## Rhodotorula toruloides RHTO_04906, Endonuclease

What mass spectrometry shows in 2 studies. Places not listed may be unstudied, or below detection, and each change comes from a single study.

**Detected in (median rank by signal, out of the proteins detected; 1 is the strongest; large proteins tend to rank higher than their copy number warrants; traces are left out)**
cultured cells	no. 1500 of 2800 (1 study)

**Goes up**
xylose vs glucose as sole carbon source [Rhodotorula toruloides CBS 14 cells grown in batch bioreactor cultures under nitrogen limitation]: 1.6x (n=3)

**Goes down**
120 h stationary phase vs 48 h exponential phase [Rhodotorula toruloides cells grown on xylose in batch bioreactors]: 4.2x (n=3)